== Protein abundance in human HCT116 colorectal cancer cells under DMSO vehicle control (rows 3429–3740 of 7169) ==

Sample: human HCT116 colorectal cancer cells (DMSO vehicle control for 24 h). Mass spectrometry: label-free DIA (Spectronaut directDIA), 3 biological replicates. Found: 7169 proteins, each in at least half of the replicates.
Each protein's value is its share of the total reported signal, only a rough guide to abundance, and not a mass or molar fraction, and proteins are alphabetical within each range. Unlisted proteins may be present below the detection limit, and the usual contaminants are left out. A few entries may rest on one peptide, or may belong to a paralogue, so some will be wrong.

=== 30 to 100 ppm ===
Iron-sulfur clusters transporter ABCB7, mitochondrial (ABCB7); Active breakpoint cluster region-related protein (ABR); Acyl-CoA-binding domain-containing protein 6 (ACBD6); Acylphosphatase-1 (ACYP1); Adenosine deaminase (ADA); Disintegrin and metalloproteinase domain-containing protein 9 (ADAM9); Arf-GAP with GTPase, ANK repeat and PH domain-containing protein 3 (AGAP3); Dolichyl pyrophosphate Glc1Man9GlcNAc2 alpha-1,3-glucosyltransferase (ALG8); Alsin (ALS2); Anaphase-promoting complex subunit 5 (ANAPC5).
Ankyrin repeat domain-containing protein 40 (ANKRD40); Apolipoprotein A-V (APOA5); Serine/threonine-protein kinase A-Raf (ARAF); Arf-GAP with Rho-GAP domain, ANK repeat and PH domain-containing protein 1 (ARAP1); Cotranscriptional regulator ARB2A (ARB2A); Rho GTPase-activating protein 28 (ARHGAP28); ADP-ribosylation factor-like protein 6-interacting protein 1 (ARL6IP1); Armadillo repeat-containing X-linked protein 3 (ARMCX3); ATPase family AAA domain-containing protein 3B (ATAD3B); Arginyl-tRNA--protein transferase 1 (ATE1).
Ubiquitin-like modifier-activating enzyme ATG7 (ATG7); Copper transport protein ATOX1 (ATOX1); Calcium-transporting ATPase type 2C member 1 (ATP2C1); V-type proton ATPase subunit F (ATP6V1F); ATP synthase mitochondrial F1 complex assembly factor 2 (ATPAF2); Small ribosomal subunit protein mS38 (AURKAIP1); Ubiquitin carboxyl-terminal hydrolase BAP1 (BAP1); Pre-mRNA-splicing factor SPF27 (BCAS2); Protein bicaudal D homolog 2 (BICD2); Bridging integrator 3 (BIN3).
BPI fold-containing family B member 4 (BPIFB4); CDK2-associated and cullin domain-containing protein 1 (CACUL1); 3-oxoacyl-[acyl-carrier-protein] reductase (CBR4); Coiled-coil domain-containing protein 22 (CCDC22); Coiled-coil domain-containing protein 9 (CCDC9); Cyclin-T1 (CCNT1); Cyclin-T2 (CCNT2); Serine/threonine-protein kinase MRCK beta (CDC42BPB); Centrosome-associated protein CEP250 (CEP250); Serine/threonine-protein kinase Chk2 (CHEK2).
Charged multivesicular body protein 1b (CHMP1B); Cytosolic iron-sulfur assembly component 2B (CIAO2B); Calcium and integrin-binding protein 1 (CIB1); CLIP-associating protein 2 (CLASP2); Claudin-3 (CLDN3); Claudin-4 (CLDN4); CKLF-like MARVEL transmembrane domain-containing protein 6 (CMTM6); Connector enhancer of kinase suppressor of ras 1 (CNKSR1); CCR4-NOT transcription complex subunit 7 (CNOT7); COMM domain-containing protein 2 (COMMD2).
Complement receptor type 2 (CR2); Protein CREG1 (CREG1); Dipeptidyl peptidase 1 (CTSC); CXXC motif containing zinc binding protein (CZIB); DDB1- and CUL4-associated factor 8 (DCAF8); m7GpppX diphosphatase (DCPS); Desumoylating isopeptidase 1 (DESI1); ATP-dependent DNA/RNA helicase DHX36 (DHX36); DnaJ homolog subfamily B member 4 (DNAJB4); DnaJ homolog subfamily C member 10 (DNAJC10).
Mitochondrial import inner membrane translocase subunit TIM14 (DNAJC19); tRNA-dihydrouridine(47) synthase [NAD(P)(+)]-like (DUS3L); Elongation factor-like GTPase 1 (EFL1); Histone-lysine N-methyltransferase EHMT2 (EHMT2); Translation initiation factor eIF2B subunit beta (EIF2B2); Translation initiation factor eIF2B subunit gamma (EIF2B3); Eukaryotic translation initiation factor 3 subunit K (EIF3K); EARP and GARP complex-interacting protein 1 (EIPR1); Very long chain fatty acid elongase 5 (ELOVL5); Exostosin-2 (EXT2).
Protein FAM114A2 (FAM114A2); Protein FAM184B (FAM184B); Protein FAM83H (FAM83H); Protein FAM91A1 (FAM91A1); Protein FAM98B (FAM98B); F-box/LRR-repeat protein 6 (FBXL6); F-box only protein 6 (FBXO6); rRNA-processing protein FCF1 homolog (FCF1); FGFR1 oncogene partner 2 (FGFR1OP2); FK506-binding protein 15 (FKBP15).
FLYWCH family member 2 (FLYWCH2); Protein farnesyltransferase/geranylgeranyltransferase type-1 subunit alpha (FNTA); Polypeptide N-acetylgalactosaminyltransferase 1 (GALNT1); Lysosomal acid glucosylceramidase (GBA1); Ganglioside-induced differentiation-associated protein 1 (GDAP1); DNA replication complex GINS protein PSF2 (GINS2); Glutaredoxin-related protein 5, mitochondrial (GLRX5); Golgin subfamily A member 2 (GOLGA2); Golgin subfamily A member 3 (GOLGA3); Golgi-associated PDZ and coiled-coil motif-containing protein (GOPC).
Beta-adrenergic receptor kinase 1 (GRK2); General transcription factor IIH subunit 3 (GTF2H3); General transcription factor 3C polypeptide 3 (GTF3C3); Histone PARylation factor 1 (HPF1); BLOC-2 complex member HPS6 (HPS6); Heat shock factor-binding protein 1 (HSBP1); Protein HTATIP2 (HTATIP2); Huntingtin-interacting protein K (HYPK); Isoamyl acetate-hydrolyzing esterase 1 homolog (IAH1); Iron-sulfur cluster assembly factor IBA57, mitochondrial (IBA57).
Gamma-interferon-inducible lysosomal thiol reductase (IFI30); Interferon-induced protein with tetratricopeptide repeats 5 (IFIT5); Inhibitor of nuclear factor kappa-B kinase-interacting protein (IKBIP); Protein IMPACT (IMPACT); Integrator complex subunit 10 (INTS10); Integrator complex subunit 13 (INTS13); Integrator complex subunit 7 (INTS7); Integrator complex subunit 8 (INTS8); Importin-8 (IPO8); Interferon regulatory factor 2-binding protein 2 (IRF2BP2).
Interferon regulatory factor 3 (IRF3); Isochorismatase domain-containing protein 2 (ISOC2); Protein jagunal homolog 1 (JAGN1); Kelch-like ECH-associated protein 1 (KEAP1); Kinesin-like protein KIF19 (KIF19); Kinesin-like protein KIF1B (KIF1B); Protein KTI12 homolog (KTI12); Laminin subunit beta-1 (LAMB1); Laminin subunit beta-3 (LAMB3); Low-density lipoprotein receptor (LDLR).
Leukocyte receptor cluster member 8 (LENG8); RNA polymerase-associated protein LEO1 (LEO1); Legumain (LGMN); LIM and senescent cell antigen-like-containing domain protein 1 (LIMS1); VIP36-like protein (LMAN2L); Lysophosphatidylcholine acyltransferase 2 (LPCAT2); Leucine-rich repeat-containing protein 2 (LRRC2); Protein LSM14 homolog A (LSM14A); Acyl-protein thioesterase 2 (LYPLA2); Mitogen-activated protein kinase 12 (MAPK12).
Microtubule-associated protein RP/EB family member 2 (MAPRE2); Microtubule-associated protein tau (MAPT); Methyl-CpG-binding domain protein 3 (MBD3); Mediator of RNA polymerase II transcription subunit 1 (MED1); Methionine aminopeptidase 1 (METAP1); Matrix metalloproteinase-15 (MMP15); Methylmalonyl-CoA mutase, mitochondrial (MMUT); Motile sperm domain-containing protein 1 (MOSPD1); Mannose-6-phosphate isomerase (MPI); MAGUK p55 subfamily member 7 (MPP7).
Myelin protein zero-like protein 1 (MPZL1); Small ribosomal subunit protein bS16m (MRPS16); Cytochrome c oxidase subunit 3 (MT-CO3); Mitochondrial amidoxime reducing component 2 (MTARC2); Microtubule cross-linking factor 2 (MTCL2); Unconventional myosin-IXb (MYO9B); N-alpha-acetyltransferase 35, NatC auxiliary subunit (NAA35); NAD kinase 2, mitochondrial (NADK2); NBAS subunit of NRZ tethering complex (NBAS); Nuclear cap-binding protein subunit 3 (NCBP3).
NADH dehydrogenase [ubiquinone] 1 alpha subcomplex subunit 2 (NDUFA2); Nuclear factor 1 C-type (NFIC); NLR family member X1 (NLRX1); Nucleolar protein 16 (NOP16); COUP transcription factor 2 (NR2F2); Nuclear respiratory factor 1 (NRF1); Diphosphoinositol polyphosphate phosphohydrolase 1 (NUDT3); Kappa-type opioid receptor (OPRK1); Phosphofurin acidic cluster sorting protein 1 (PACS1); Protein mono-ADP-ribosyltransferase PARP4 (PARP4).
Peroxisomal membrane protein 11B (PEX11B); Peroxisomal targeting signal 1 receptor (PEX5); 6-phosphofructo-2-kinase/fructose-2,6-bisphosphatase 3 (PFKFB3); PHD finger protein 23 (PHF23); PH-interacting protein (PHIP); Presequence protease, mitochondrial (PITRM1); 1-phosphatidylinositol 4,5-bisphosphate phosphodiesterase delta-3 (PLCD3); Calcium-independent phospholipase A2-gamma (PNPLA8); Pyridoxine-5'-phosphate oxidase (PNPO); DNA polymerase epsilon subunit 2 (POLE2).
DNA polymerase epsilon subunit 4 (POLE4); DNA-directed RNA polymerases I and III subunit RPAC2 (POLR1D); DNA-directed RNA polymerase II subunit RPB11-a (POLR2J/POLR2J2/POLR2J3); Serine/threonine-protein phosphatase 2A 56 kDa regulatory subunit gamma isoform (PPP2R5C); 5'-AMP-activated protein kinase subunit gamma-1 (PRKAG1); Serine/threonine-protein kinase D2 (PRKD2); Interferon-inducible double-stranded RNA-dependent protein kinase activator A (PRKRA); 26S proteasome non-ATPase regulatory subunit 9 (PSMD9); Pentatricopeptide repeat-containing protein 2, mitochondrial (PTCD2); Tyrosine-protein phosphatase non-receptor type 23 (PTPN23).
Pumilio homolog 2 (PUM2); Queuine tRNA-ribosyltransferase accessory subunit 2 (QTRT2); Ras-related protein Rab-12 (RAB12); Ras-related protein Rab-1A (RAB1A); DNA repair protein RAD50 (RAD50); Probable arginine--tRNA ligase, mitochondrial (RARS2); Rhophilin-2 (RHPN2); RAD50-interacting protein 1 (RINT1); Rho-associated protein kinase 1 (ROCK1); Ribonuclease P protein subunit p14 (RPP14).
Regulation of nuclear pre-mRNA domain-containing protein 1A (RPRD1A); Active regulator of SIRT1 (RPS19BP1); Ras-related GTP-binding protein B (RRAGB/RRAGA); Ribosomal RNA-processing protein 8 (RRP8); NAD(P)H oxidoreductase RTN4IP1, mitochondrial (RTN4IP1); Signal peptide, CUB and EGF-like domain-containing protein 1 (SCUBE1); N-terminal kinase-like protein (SCYL1); Syndecan-1 (SDC1); Translocation protein SEC63 homolog (SEC63); Sphingosine-1-phosphate phosphatase 1 (SGPP1).
Small glutamine-rich tetratricopeptide repeat-containing protein beta (SGTB); SH3 and PX domain-containing protein 2B (SH3PXD2B); SHC-transforming protein 1 (SHC1); Sialin (SLC17A5); Solute carrier family 25 member 32 (SLC25A32); Long-chain fatty acid transport protein 2 (SLC27A2); Solute carrier family 38 member 10 (SLC38A10); Solute carrier family 52, riboflavin transporter, member 2 (SLC52A2); SWI/SNF-related matrix-associated actin-dependent regulator of chromatin subfamily E member 1 (SMARCE1); Signal recognition particle 19 kDa protein (SRP19).
Striatin-4 (STRN4); E3 ubiquitin-protein ligase synoviolin (SYVN1); Serine/threonine-protein kinase TBK1 (TBK1); TATA-box-binding protein (TBP); Testis-expressed protein 264 (TEX264); Mitochondrial import inner membrane translocase subunit Tim9 (TIMM9); Complex I assembly factor TIMMDC1, mitochondrial (TIMMDC1); Transmembrane 9 superfamily member 3 (TM9SF3); Transmembrane protein 106B (TMEM106B); Transmembrane protein 209 (TMEM209).
Sigma intracellular receptor 2 (TMEM97); Thiol S-methyltransferase TMT1B (TMT1B); Protein O-mannosyl-transferase TMTC3 (TMTC3); Transmembrane and ubiquitin-like domain-containing protein 1 (TMUB1); Tripeptidyl-peptidase 1 (TPP1); E3 ubiquitin-protein ligase TRIM32 (TRIM32); E3 ubiquitin-protein ligase TRIM47 (TRIM47); tRNA-splicing endonuclease subunit Sen15 (TSEN15); tRNA-splicing endonuclease subunit Sen2 (TSEN2); Tetratricopeptide repeat protein 28 (TTC28).
Tubulin beta chain (TUBB4A); Gamma-tubulin complex component 4 (TUBGCP4); Thioredoxin domain-containing protein 15 (TXNDC15); Ubiquitin-associated domain-containing protein 2 (UBAC2); Ubiquitin-associated protein 2 (UBAP2); Ubiquitin-conjugating enzyme E2 Q1 (UBE2Q1); Ubiquitin-conjugating enzyme E2 R2 (UBE2R2); Ubiquitin conjugation factor E4 B (UBE4B); Ubiquitin carboxyl-terminal hydrolase 8 (USP8); Vitamin K epoxide reductase complex subunit 1-like protein 1 (VKORC1L1).
Intermembrane lipid transfer protein VPS13C (VPS13C); Serine/threonine-protein kinase VRK2 (VRK2); WASH complex subunit 3 (WASHC3); Actin nucleation-promoting factor WASL (WASL); WW domain-binding protein 11 (WBP11); WW domain-binding protein 4 (WBP4); WD repeat-containing protein 44 (WDR44); YLP motif-containing protein 1 (YLPM1); Zinc finger CCCH domain-containing protein 4 (ZC3H4); Zinc finger TRAF-type-containing protein 1 (ZFTRAF1).

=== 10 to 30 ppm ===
Anoctamin-6 (ANO6); Autophagy-related protein 16-1 (ATG16L1); CLIP-associating protein 1 (CLASP1); Conserved oligomeric Golgi complex subunit 7 (COG7); Chymotrypsinogen B (CTRB1/CTRB2); Dehydrogenase/reductase SDR family member 4 (DHRS4); 2-(3-amino-3-carboxypropyl)histidine synthase subunit 1 (DPH1); Diphthine methyl ester synthase (DPH5); Segment polarity protein dishevelled homolog DVL-1 (DVL1); Early endosome antigen 1 (EEA1); GA-binding protein subunit beta-1 (GABPB1); Hydroxyacylglutathione hydrolase, mitochondrial (HAGH); Guanosine-3',5'-bis(diphosphate) 3'-pyrophosphohydrolase MESH1 (HDDC3); Helicase POLQ-like (HELQ); Protein Hikeshi (HIKESHI); Protein Hook homolog 3 (HOOK3); Integrator complex subunit 6 (INTS6); E3 ubiquitin-protein ligase KCMF1 (KCMF1); ATP-sensitive inward rectifier potassium channel 8 (KCNJ8); Importin subunit alpha-5 (KPNA1); Melanoma-associated antigen F1 (MAGEF1); Corrinoid adenosyltransferase MMAB (MMAB); Small ribosomal subunit protein uS11m (MRPS11); Mesothelin (MSLN); NADH-ubiquinone oxidoreductase chain 2 (MT-ND2); Alpha-N-acetylglucosaminidase (NAGLU).
Tudor-interacting repair regulator protein (NUDT16L1); Deubiquitinase OTUD6B (OTUD6B); PALM2-AKAP2 fusion protein (PALM2AKAP2); Pleckstrin homology-like domain family B member 2 (PHLDB2); Cytoplasmic phosphatidylinositol transfer protein 1 (PITPNC1); Bifunctional polynucleotide phosphatase/kinase (PNKP); DNA-directed RNA polymerase III subunit RPC1 (POLR3A); Ribonuclease P protein subunit p29 (POP4); Protein phosphatase 1 regulatory subunit 14B (PPP1R14B); Neurabin-1 (PPP1R9A); Pre-mRNA-processing factor 39 (PRPF39); Protein PRRC2A (PRRC2A); Receptor-type tyrosine-protein phosphatase gamma (PTPRG); Ral guanine nucleotide dissociation stimulator-like 3 (RGL3); Ras and Rab interactor 1 (RIN1); E3 ubiquitin-protein ligase RNF169 (RNF169); RNA polymerase I-specific transcription initiation factor RRN3 (RRN3); Sodium-coupled neutral amino acid transporter 5 (SLC38A5); Sterol O-acyltransferase 1 (SOAT1); STING ER exit protein (STEEP1); Transcription initiation factor TFIID subunit 2 (TAF2); TBC1 domain family member 24 (TBC1D24); Protein THEM6 (THEM6); Transducin-like enhancer protein 3 (TLE3); Transmembrane protein 131-like (TMEM131L); Transmembrane protein 65 (TMEM65).
Testis-specific Y-encoded-like protein 1 (TSPYL1); TELO2-interacting protein 2 (TTI2); Ubiquitin-conjugating enzyme E2 T (UBE2T); Vacuolar protein sorting-associated protein 37A (VPS37A); Vacuolar protein sorting-associated protein 51 homolog (VPS51); WASH complex subunit 2A (WASHC2A); WASH complex subunit 5 (WASHC5); Protein YIPF5 (YIPF5); Transcriptional repressor protein YY1 (YY1); Zinc finger and BTB domain-containing protein 17 (ZBTB17).